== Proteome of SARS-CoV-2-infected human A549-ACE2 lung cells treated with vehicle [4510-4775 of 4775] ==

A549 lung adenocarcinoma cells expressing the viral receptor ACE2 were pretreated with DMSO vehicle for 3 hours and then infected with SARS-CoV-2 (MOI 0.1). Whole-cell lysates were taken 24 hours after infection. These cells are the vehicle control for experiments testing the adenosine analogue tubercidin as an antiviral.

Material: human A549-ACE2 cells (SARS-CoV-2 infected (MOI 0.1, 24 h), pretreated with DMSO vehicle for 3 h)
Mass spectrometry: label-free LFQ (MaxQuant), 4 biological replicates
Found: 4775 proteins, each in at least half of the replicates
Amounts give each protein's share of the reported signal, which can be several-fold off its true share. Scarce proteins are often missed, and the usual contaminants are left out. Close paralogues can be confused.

gene name	protein name	matched species	abundance (ppm)
INAVA	Innate immunity activator protein	Homo sapiens	3.8
CYFIP2	Cytoplasmic FMR1-interacting protein 2	Homo sapiens	3.8
MYO19	Unconventional myosin-XIX	Homo sapiens	3.8
DAXX	Death domain-associated protein 6	Homo sapiens	3.8
AMFR	E3 ubiquitin-protein ligase AMFR	Homo sapiens	3.8
TTI2	TELO2-interacting protein 2	Homo sapiens	3.8
RPP25L	Ribonuclease P protein subunit p25-like protein	Homo sapiens	3.8
BORCS7	BLOC-1-related complex subunit 7	Homo sapiens	3.8
PDK3	[Pyruvate dehydrogenase (acetyl-transferring)] kinase isozyme 3, mitochondrial	Homo sapiens	3.7
FBXO30	F-box only protein 30	Homo sapiens	3.7
CDKN2C	Cyclin-dependent kinase 4 inhibitor C	Homo sapiens	3.7
TRIM3	Tripartite motif-containing protein 3	Homo sapiens	3.7
CDH2	Cadherin-2	Homo sapiens	3.7
CLDND1	Claudin domain-containing protein 1	Homo sapiens	3.7
FBXO3	F-box only protein 3	Homo sapiens	3.7
ALG5	Dolichyl-phosphate beta-glucosyltransferase	Homo sapiens	3.7
CENPF	Centromere protein F	Homo sapiens	3.7
PHF2	Lysine-specific demethylase PHF2	Homo sapiens	3.7
AKT1	RAC-alpha serine/threonine-protein kinase	Homo sapiens	3.6
ZNF146	Zinc finger protein OZF	Homo sapiens	3.6
IRS1	Insulin receptor substrate 1	Homo sapiens	3.6
NCK1	SH2/SH3 adapter protein NCK1	Homo sapiens	3.6
PLIN2	Perilipin-2	Homo sapiens	3.6
MAK16	Protein MAK16 homolog	Homo sapiens	3.6
POLE	DNA polymerase epsilon catalytic subunit A	Homo sapiens	3.6
MED12	Mediator of RNA polymerase II transcription subunit 12	Homo sapiens	3.6
GNB1L	Guanine nucleotide-binding protein subunit beta-like protein 1	Homo sapiens	3.5
REEP4	Receptor expression-enhancing protein 4	Homo sapiens	3.5
BAZ2A	Bromodomain adjacent to zinc finger domain protein 2A	Homo sapiens	3.5
CDC25B	M-phase inducer phosphatase 2	Homo sapiens	3.5
XRN1	5'-3' exoribonuclease 1	Homo sapiens	3.5
CHEK1	Serine/threonine-protein kinase Chk1	Homo sapiens	3.5
CDC23	Cell division cycle protein 23 homolog	Homo sapiens	3.5
PTPN9	Tyrosine-protein phosphatase non-receptor type 9	Homo sapiens	3.5
NDUFB8	NADH dehydrogenase [ubiquinone] 1 beta subcomplex subunit 8, mitochondrial	Homo sapiens	3.5
CMTR1	Cap-specific mRNA (nucleoside-2'-O-)-methyltransferase 1	Homo sapiens	3.5
DSN1	Kinetochore-associated protein DSN1 homolog	Homo sapiens	3.5
PARD6B	Partitioning defective 6 homolog beta	Homo sapiens	3.5
PYGO2	Pygopus homolog 2	Homo sapiens	3.5
PTGR3	Prostaglandin reductase 3	Homo sapiens	3.5
XPO4	Exportin-4	Homo sapiens	3.5
RIPK2	Receptor-interacting serine/threonine-protein kinase 2	Homo sapiens	3.5
DNAJB2	DnaJ homolog subfamily B member 2	Homo sapiens	3.5
ZC3H7B	Zinc finger CCCH domain-containing protein 7B	Homo sapiens	3.4
STEAP1/STEAP1B	STEAP1 protein	Homo sapiens	3.4
MAN2B1	Lysosomal alpha-mannosidase	Homo sapiens	3.4
MT-ND1	NADH-ubiquinone oxidoreductase chain 1	Homo sapiens	3.4
SELENOO	Protein adenylyltransferase SelO, mitochondrial	Homo sapiens	3.4
ZNF592	Zinc finger protein 592	Homo sapiens	3.4
FITM2	Acyl-coenzyme A diphosphatase FITM2	Homo sapiens	3.4
ZNF280D	Zinc finger protein 280D	Homo sapiens	3.4
TPRN	Taperin	Homo sapiens	3.4
JMJD1C	Probable JmjC domain-containing histone demethylation protein 2C	Homo sapiens	3.4
NSMCE1	Non-structural maintenance of chromosomes element 1 homolog	Homo sapiens	3.4
FOXJ3	Forkhead box protein J3	Homo sapiens	3.4
EXOC3	Exocyst complex component 3	Homo sapiens	3.3
PTBP2	Polypyrimidine tract-binding protein 2	Homo sapiens	3.3
PNKD	Probable thioesterase PNKD	Homo sapiens	3.3
SLMAP	Sarcolemmal membrane-associated protein	Homo sapiens	3.3
PHLDA3	Pleckstrin homology-like domain family A member 3	Homo sapiens	3.3
BCL7B	B-cell CLL/lymphoma 7 protein family member B	Homo sapiens	3.3
BORCS5	BLOC-1-related complex subunit 5	Homo sapiens	3.3
MAP3K2	Mitogen-activated protein kinase kinase kinase 2	Homo sapiens	3.3
MRPL33	Large ribosomal subunit protein bL33m	Homo sapiens	3.2
ABHD6	Monoacylglycerol lipase ABHD6	Homo sapiens	3.2
MED25	Mediator of RNA polymerase II transcription subunit 25	Homo sapiens	3.2
CYP4F11	Cytochrome P450 4F11	Homo sapiens	3.2
ATG9A	Autophagy-related protein 9A	Homo sapiens	3.2
CENPH	Centromere protein H	Homo sapiens	3.2
CNOT7	CCR4-NOT transcription complex subunit 7	Homo sapiens	3.2
RILPL1	RILP-like protein 1	Homo sapiens	3.1
MRPL20	Large ribosomal subunit protein bL20m	Homo sapiens	3.1
POLR3F	DNA-directed RNA polymerase III subunit RPC6	Homo sapiens	3.1
NDUFAF1	Complex I intermediate-associated protein 30, mitochondrial	Homo sapiens	3.1
INPP5K	Inositol polyphosphate 5-phosphatase K	Homo sapiens	3.1
ORC2	Origin recognition complex subunit 2	Homo sapiens	3.1
MICA	MHC class I polypeptide-related sequence A	Homo sapiens	3.1
OSBPL10	Oxysterol-binding protein-related protein 10	Homo sapiens	3.1
DDX59	Probable ATP-dependent RNA helicase DDX59	Homo sapiens	3.1
PMF1	Polyamine-modulated factor 1	Homo sapiens	3.1
GEMIN8	Gem-associated protein 8	Homo sapiens	3.1
MED17	Mediator of RNA polymerase II transcription subunit 17	Homo sapiens	3.1
SLC22A3	Solute carrier family 22 member 3	Homo sapiens	3.1
HACL1	2-hydroxyacyl-CoA lyase 1	Homo sapiens	3.1
ANTKMT	Adenine nucleotide translocase lysine N-methyltransferase	Homo sapiens	3.1
MITD1	MIT domain-containing protein 1	Homo sapiens	3.1
NUDT4	Diphosphoinositol polyphosphate phosphohydrolase 2	Homo sapiens	3
RFK	Riboflavin kinase	Homo sapiens	3
CANT1	Soluble calcium-activated nucleotidase 1	Homo sapiens	3
FA2H	Fatty acid 2-hydroxylase	Homo sapiens	3
NDFIP2	NEDD4 family-interacting protein 2	Homo sapiens	3
TMEM223	Transmembrane protein 223	Homo sapiens	3
ZNF148	Zinc finger protein 148	Homo sapiens	3
IRF2BPL	Probable E3 ubiquitin-protein ligase IRF2BPL	Homo sapiens	3
ACY1	Aminoacylase-1	Homo sapiens	3
SNX7	Sorting nexin-7	Homo sapiens	3
UNC119	Protein unc-119 homolog A	Homo sapiens	3
SPAG1	Sperm-associated antigen 1	Homo sapiens	2.9
YIF1B	Protein YIF1B	Homo sapiens	2.9
BCL2L15	Bcl-2-like protein 15	Homo sapiens	2.9
WDR55	WD repeat-containing protein 55	Homo sapiens	2.9
CCDC134	Coiled-coil domain-containing protein 134	Homo sapiens	2.9
STAT5B	Signal transducer and activator of transcription 5B	Homo sapiens	2.9
BCS1L	Mitochondrial chaperone BCS1	Homo sapiens	2.9
ATP7A	Copper-transporting ATPase 1	Homo sapiens	2.9
BCKDHB	2-oxoisovalerate dehydrogenase subunit beta, mitochondrial	Homo sapiens	2.9
HPF1	Histone PARylation factor 1	Homo sapiens	2.9
LRWD1	Leucine-rich repeat and WD repeat-containing protein 1	Homo sapiens	2.8
ANKZF1	tRNA endonuclease ANKZF1	Homo sapiens	2.8
SDHAF4	Succinate dehydrogenase assembly factor 4, mitochondrial	Homo sapiens	2.8
PTK2B	Protein-tyrosine kinase 2-beta	Homo sapiens	2.8
AP1G2	AP-1 complex subunit gamma-like 2	Homo sapiens	2.8
RAF1	RAF proto-oncogene serine/threonine-protein kinase	Homo sapiens	2.8
OXNAD1	Oxidoreductase NAD-binding domain-containing protein 1	Homo sapiens	2.8
DDHD2	Triacylglycerol hydrolase DDHD2	Homo sapiens	2.8
PNPLA8	Calcium-independent phospholipase A2-gamma	Homo sapiens	2.8
ANKRD2	Ankyrin repeat domain-containing protein 2	Homo sapiens	2.8
MACROD1	ADP-ribose glycohydrolase MACROD1	Homo sapiens	2.8
UGT1A9/UGT1A8	UDP-glucuronosyltransferase 1A9	Homo sapiens	2.8
GPALPP1	GPALPP motifs-containing protein 1	Homo sapiens	2.7
CFAP298	Cilia- and flagella-associated protein 298	Homo sapiens	2.7
rep	Replicase polyprotein 1ab	Severe acute respiratory syndrome coronavirus 2	2.7
DNAJC17	DnaJ homolog subfamily C member 17	Homo sapiens	2.7
HIRIP3	HIRA-interacting protein 3	Homo sapiens	2.7
TUT7	Terminal uridylyltransferase 7	Homo sapiens	2.7
XXYLT1	Xyloside xylosyltransferase 1	Homo sapiens	2.6
ANAPC16	Anaphase-promoting complex subunit 16	Homo sapiens	2.6
BMI1	Polycomb complex protein BMI-1	Homo sapiens	2.6
WRNIP1	ATPase WRNIP1	Homo sapiens	2.6
SLC38A1	Sodium-coupled neutral amino acid symporter 1	Homo sapiens	2.6
SKA3	Spindle and kinetochore-associated protein 3	Homo sapiens	2.6
NME4	Nucleoside diphosphate kinase, mitochondrial	Homo sapiens	2.6
WWP2	NEDD4-like E3 ubiquitin-protein ligase WWP2	Homo sapiens	2.6
VAMP8	Vesicle-associated membrane protein 8	Homo sapiens	2.6
SLC12A9	Solute carrier family 12 member 9	Homo sapiens	2.6
CEP85	Centrosomal protein of 85 kDa	Homo sapiens	2.6
ZGPAT	Zinc finger CCCH-type with G patch domain-containing protein	Homo sapiens	2.6
ABL1	Tyrosine-protein kinase ABL1	Homo sapiens	2.6
TNRC6A	Trinucleotide repeat-containing gene 6A protein	Homo sapiens	2.6
CAPN7	Calpain-7	Homo sapiens	2.5
GLUD2	Glutamate dehydrogenase 2, mitochondrial	Homo sapiens	2.5
FOXRED1	FAD-dependent oxidoreductase domain-containing protein 1	Homo sapiens	2.5
DHX32	Putative pre-mRNA-splicing factor ATP-dependent RNA helicase DHX32	Homo sapiens	2.5
MTRES1	Mitochondrial transcription rescue factor 1	Homo sapiens	2.5
TTC38	Tetratricopeptide repeat protein 38	Homo sapiens	2.5
ZNF512B	Zinc finger protein 512B	Homo sapiens	2.5
UBXN6	UBX domain-containing protein 6	Homo sapiens	2.5
BRD8	Bromodomain-containing protein 8	Homo sapiens	2.4
PLEKHF1	Pleckstrin homology domain-containing family F member 1	Homo sapiens	2.4
PTPRM	Receptor-type tyrosine-protein phosphatase mu	Homo sapiens	2.4
POGK	Pogo transposable element with KRAB domain	Homo sapiens	2.4
RIC8B	Chaperone Ric-8B	Homo sapiens	2.4
SIRT2	NAD-dependent protein deacetylase sirtuin-2	Homo sapiens	2.4
FAM76B	Protein FAM76B	Homo sapiens	2.4
GKAP1	G kinase-anchoring protein 1	Homo sapiens	2.3
SPAST	Spastin	Homo sapiens	2.3
MEF2D	Myocyte-specific enhancer factor 2D	Homo sapiens	2.3
SRCAP	Helicase SRCAP	Homo sapiens	2.3
TMED3	Transmembrane emp24 domain-containing protein 3	Homo sapiens	2.3
ANKS3	Ankyrin repeat and SAM domain-containing protein 3	Homo sapiens	2.3
UMAD1	UBAP1-MVB12-associated (UMA)-domain containing protein 1	Homo sapiens	2.3
GYS1	Glycogen [starch] synthase, muscle	Homo sapiens	2.3
KLF16	Krueppel-like factor 16	Homo sapiens	2.3
DPH2	2-(3-amino-3-carboxypropyl)histidine synthase subunit 2	Homo sapiens	2.3
NF2	Merlin	Homo sapiens	2.3
ANAPC5	Anaphase-promoting complex subunit 5	Homo sapiens	2.3
PTPRK	Receptor-type tyrosine-protein phosphatase kappa	Homo sapiens	2.2
NCDN	Neurochondrin	Homo sapiens	2.2
KHDC4	KH homology domain-containing protein 4	Homo sapiens	2.2
MED24	Mediator of RNA polymerase II transcription subunit 24	Homo sapiens	2.2
ZNF316	Zinc finger protein 316	Homo sapiens	2.2
DENND1A	DENN domain-containing protein 1A	Homo sapiens	2.2
ECD	Protein ecdysoneless homolog	Homo sapiens	2.2
C18orf21	UPF0711 protein C18orf21	Homo sapiens	2.2
MTSS2	Protein MTSS 2	Homo sapiens	2.1
CALCOCO1	Calcium-binding and coiled-coil domain-containing protein 1	Homo sapiens	2.1
ACAD10	Acyl-CoA dehydrogenase family member 10	Homo sapiens	2.1
ASAP2	Arf-GAP with SH3 domain, ANK repeat and PH domain-containing protein 2	Homo sapiens	2.1
MED23	Mediator of RNA polymerase II transcription subunit 23	Homo sapiens	2.1
ENDOD1	Endonuclease domain-containing 1 protein	Homo sapiens	2.1
ABRAXAS1	BRCA1-A complex subunit Abraxas 1	Homo sapiens	2.1
F8A1	40-kDa huntingtin-associated protein	Homo sapiens	2.1
PPP4R3B	Serine/threonine-protein phosphatase 4 regulatory subunit 3B	Homo sapiens	2.1
PJA2	E3 ubiquitin-protein ligase Praja-2	Homo sapiens	2.1
SLC38A7	Sodium-coupled neutral amino acid transporter 7	Homo sapiens	2
KIAA1671	Uncharacterized protein KIAA1671	Homo sapiens	2
ERCC3	General transcription and DNA repair factor IIH helicase/translocase subunit XPB	Homo sapiens	2
POLR3H	DNA-directed RNA polymerase III subunit RPC8	Homo sapiens	2
CROT	Peroxisomal carnitine O-octanoyltransferase	Homo sapiens	2
FADD	FAS-associated death domain protein	Homo sapiens	1.9
BLTP3B	Bridge-like lipid transfer protein family member 3B	Homo sapiens	1.9
RMC1	Regulator of MON1-CCZ1 complex	Homo sapiens	1.9
NUMBL	Numb-like protein	Homo sapiens	1.9
LGR4	Leucine-rich repeat-containing G-protein coupled receptor 4	Homo sapiens	1.9
TRIM9	E3 ubiquitin-protein ligase TRIM9	Homo sapiens	1.9
DNAAF2	Protein kintoun	Homo sapiens	1.9
FBXO7	F-box only protein 7	Homo sapiens	1.9
GAMT	Guanidinoacetate N-methyltransferase	Homo sapiens	1.9
DCP1A	mRNA-decapping enzyme 1A	Homo sapiens	1.9
GALNT10	Polypeptide N-acetylgalactosaminyltransferase 10	Homo sapiens	1.9
TAF7	Transcription initiation factor TFIID subunit 7	Homo sapiens	1.9
PRPF39	Pre-mRNA-processing factor 39	Homo sapiens	1.9
CDKN1A	Cyclin-dependent kinase inhibitor 1	Homo sapiens	1.8
SMG7	Nonsense-mediated mRNA decay factor SMG7	Homo sapiens	1.8
ABHD16A	Phosphatidylserine lipase ABHD16A	Homo sapiens	1.8
RMND5A	E3 ubiquitin-protein transferase RMND5A	Homo sapiens	1.8
SLC16A7	Monocarboxylate transporter 2	Homo sapiens	1.8
MT-ND4	NADH-ubiquinone oxidoreductase chain 4	Homo sapiens	1.8
PDXP	Chronophin	Homo sapiens	1.7
DCAF11	DDB1- and CUL4-associated factor 11	Homo sapiens	1.7
VPS41	Vacuolar protein sorting-associated protein 41 homolog	Homo sapiens	1.7
RAB27A	Ras-related protein Rab-27A	Homo sapiens	1.7
TGIF1/TGIF2	Homeobox protein TGIF1	Homo sapiens	1.7
CDCA5	Sororin	Homo sapiens	1.7
TCF12	Transcription factor 12	Homo sapiens	1.7
NLRX1	NLR family member X1	Homo sapiens	1.6
VTI1A	Vesicle transport through interaction with t-SNAREs homolog 1A	Homo sapiens	1.6
STAT6	Signal transducer and activator of transcription 6	Homo sapiens	1.6
ZNF830	Zinc finger protein 830	Homo sapiens	1.6
EYA3	Protein phosphatase EYA3	Homo sapiens	1.6
TTF2	Transcription termination factor 2	Homo sapiens	1.6
CASP2	Caspase-2	Homo sapiens	1.6
FGD6	FYVE, RhoGEF and PH domain-containing protein 6	Homo sapiens	1.6
EZH2	Histone-lysine N-methyltransferase EZH2	Homo sapiens	1.6
UCKL1	Uridine-cytidine kinase-like 1	Homo sapiens	1.6
HDHD2	Haloacid dehalogenase-like hydrolase domain-containing protein 2	Homo sapiens	1.6
PRPF18	Pre-mRNA-splicing factor 18	Homo sapiens	1.6
ZBTB21	Zinc finger and BTB domain-containing protein 21	Homo sapiens	1.5
PTPRA	Receptor-type tyrosine-protein phosphatase alpha	Homo sapiens	1.5
MEAF6	Chromatin modification-related protein MEAF6	Homo sapiens	1.5
CDC34	Ubiquitin-conjugating enzyme E2 R1	Homo sapiens	1.5
PPCDC	Phosphopantothenoylcysteine decarboxylase	Homo sapiens	1.5
MTERF4	Transcription termination factor 4, mitochondrial	Homo sapiens	1.5
WDR91	WD repeat-containing protein 91	Homo sapiens	1.5
CRBN	Protein cereblon	Homo sapiens	1.4
TXNL4A	Thioredoxin-like protein 4A	Homo sapiens	1.4
NFATC2IP	NFATC2-interacting protein	Homo sapiens	1.4
PBX1	Pre-B-cell leukemia transcription factor 1	Homo sapiens	1.4
GPRIN3	G protein-regulated inducer of neurite outgrowth 3	Homo sapiens	1.4
DHX34	Probable ATP-dependent RNA helicase DHX34	Homo sapiens	1.4
LBH	Protein LBH	Homo sapiens	1.4
DVL3	Segment polarity protein dishevelled homolog DVL-3	Homo sapiens	1.4
USE1	Vesicle transport protein USE1	Homo sapiens	1.3
PEX3	Peroxisomal biogenesis factor 3	Homo sapiens	1.3
AGGF1	Angiogenic factor with G patch and FHA domains 1	Homo sapiens	1.3
RUSF1	RUS family member 1	Homo sapiens	1.3
ZFYVE1	Zinc finger FYVE domain-containing protein 1	Homo sapiens	1.3
THAP11	THAP domain-containing protein 11	Homo sapiens	1.2
L1RE1	LINE-1 retrotransposable element ORF1 protein	Homo sapiens	1.2
MED4	Mediator of RNA polymerase II transcription subunit 4	Homo sapiens	1.2
ZMIZ1	Zinc finger MIZ domain-containing protein 1	Homo sapiens	1.2
CLP1	Polyribonucleotide 5'-hydroxyl-kinase Clp1	Homo sapiens	1.2
KATNAL1	Katanin p60 ATPase-containing subunit A-like 1	Homo sapiens	1.2
IFRD2	Interferon-related developmental regulator 2	Homo sapiens	1.2
SMYD2	N-lysine methyltransferase SMYD2	Homo sapiens	1.1
MKRN2	E3 ubiquitin-protein ligase makorin-2	Homo sapiens	1.1
CREBBP	CREB-binding protein	Homo sapiens	1.1
RBM15B	Putative RNA-binding protein 15B	Homo sapiens	1.1
COQ8A	Atypical kinase COQ8A, mitochondrial	Homo sapiens	1.1
ZFC3H1	Zinc finger C3H1 domain-containing protein	Homo sapiens	1
UPK1B	Uroplakin-1b	Homo sapiens	1
PEX1	Peroxisomal ATPase PEX1	Homo sapiens	1
ARID4B	AT-rich interactive domain-containing protein 4B	Homo sapiens	0.97
EYA4	Protein phosphatase EYA4	Homo sapiens	0.91
SEC14L1	SEC14-like protein 1	Homo sapiens	0.9
URGCP	Up-regulator of cell proliferation	Homo sapiens	0.87